**EPCAM (Epithelial cell adhesion molecule) in Gallus gallus**

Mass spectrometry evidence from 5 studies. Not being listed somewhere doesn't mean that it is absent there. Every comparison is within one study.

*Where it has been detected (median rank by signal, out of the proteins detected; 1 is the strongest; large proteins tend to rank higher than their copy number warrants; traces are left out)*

midbrain — #540 of 5800 (1 study)
bursa of Fabricius (Gallus gallus with Reticuloendotheliosis virus) — #1700 of 5600 (1 study)
liver — #2200 of 3300 (2 studies, 600 to 3700)

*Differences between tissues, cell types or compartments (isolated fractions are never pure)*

Gallus gallus embryo cells; migrasomes (trypsin) vs cell body: 2.4x higher (n=2)